## A0A131XUN1, putative hydroxysteroid dehydrogenase-like protein 2, Ixodes ricinus

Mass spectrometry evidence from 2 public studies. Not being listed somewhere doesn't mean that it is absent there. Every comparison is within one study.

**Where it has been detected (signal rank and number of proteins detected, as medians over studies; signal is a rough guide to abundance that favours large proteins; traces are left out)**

midgut | rank 180 of 930 (2 studies, 140 to 230)

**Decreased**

midgut of adult female Ixodes ricinus ticks; 3 days of feeding vs unfed: 1.7-fold (n=3)
midgut of adult female Ixodes ricinus ticks; 5 days of feeding vs unfed: 1.9-fold (n=3)
midgut of adult female Ixodes ricinus ticks; 4 days after detachment vs unfed: 4.7-fold (n=3)
midgut of adult female Ixodes ricinus ticks; 11 days after detachment vs unfed: 2.4-fold (n=3)